Schizosaccharomyces pombe Triosephosphate isomerase (tpi1)

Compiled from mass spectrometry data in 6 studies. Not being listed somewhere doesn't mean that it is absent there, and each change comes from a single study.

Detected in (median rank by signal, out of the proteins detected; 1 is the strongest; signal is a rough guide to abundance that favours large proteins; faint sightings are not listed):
- cultured cells	rank 35 of 1800 (4 studies, 7 to 130)

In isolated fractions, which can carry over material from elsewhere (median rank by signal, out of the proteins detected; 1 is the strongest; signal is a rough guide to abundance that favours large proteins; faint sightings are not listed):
- cultured cells, culture medium	rank 75 of 2800 (1 study)

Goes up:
- thiamine (3 h, slp1 repression) vs no thiamine (3 h), in fission yeast p41-nmt1:slp1 cells grown in EMM: 1.5× (n=4)
- phosphate-free medium for 8 h vs before starvation, in Schizosaccharomyces pombe whole-cell lysates: 1.4×
- phosphate-free medium for 12 h vs before starvation, in Schizosaccharomyces pombe whole-cell lysates: 1.5×
- phosphate-free medium for 24 h vs before starvation, in Schizosaccharomyces pombe whole-cell lysates: 1.5×
- phosphate starvation for 12 h vs phosphate-replete medium, in culture medium of Schizosaccharomyces pombe cells grown in defined synthetic medium for 12 h: 3.1× (n=3)